Title: 5570559 (2-oxoisovalerate dehydrogenase subunit alpha), Aedes aegypti [Q16Z06]

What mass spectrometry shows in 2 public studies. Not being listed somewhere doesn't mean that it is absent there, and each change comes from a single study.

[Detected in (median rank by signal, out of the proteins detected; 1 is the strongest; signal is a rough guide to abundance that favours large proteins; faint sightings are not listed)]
- testis (Aedes aegypti with Wolbachia pipientis); no. 990 of 2400 (1 study)
- Aag-2 cells; no. 980 of 1400 (1 study)

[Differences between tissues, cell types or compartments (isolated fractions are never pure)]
- early embryo vs testis — Aedes aegypti — quantified only in testis (n=3)